Title: Polar metabolites and free fatty acids in the tumor-free hemisphere of mouse brains bearing GL261 glioma

GL261 glioma cells were implanted in one hemisphere of mouse brains, a widely used mouse model of glioblastoma. Frozen brain sections were split with a razor blade into the tumor-containing and the opposite, tumor-free hemisphere, and each part was extracted for liquid chromatography–mass spectrometry. This material is the tumor-free hemisphere from animals that did not receive any stable isotope label.

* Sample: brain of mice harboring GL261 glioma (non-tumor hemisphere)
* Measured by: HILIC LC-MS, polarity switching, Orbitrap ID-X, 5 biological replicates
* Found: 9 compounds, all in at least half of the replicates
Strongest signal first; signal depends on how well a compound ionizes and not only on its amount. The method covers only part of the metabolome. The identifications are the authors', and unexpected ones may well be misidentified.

* Arachidonic acid
* N-Acetylaspartic acid
* Stearic acid
* Palmitic acid
* AMP
* Aspartic acid
* Citric acid
* CAR 16:0
* Ribose 5-phosphate

Arachidonic acid has the largest share, followed by N-acetylaspartic acid, which is made mainly by neurons and is one of the most concentrated small molecules in brain. The free fatty acids stearic and palmitic acid are also prominent, and free fatty acid levels in brain tissue can rise quickly after death through phospholipase activity.